## EGM_05788, Oxidoreductase HTATIP2 in Macaca fascicularis

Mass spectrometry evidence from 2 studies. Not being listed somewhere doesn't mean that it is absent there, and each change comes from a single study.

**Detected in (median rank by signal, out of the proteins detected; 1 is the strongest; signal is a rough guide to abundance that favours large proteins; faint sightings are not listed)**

spinal cord: rank 860 of 5200 (1 study)
liver: rank 1200 of 4300 (1 study)
cerebral cortex: rank 1600 of 5300 (1 study)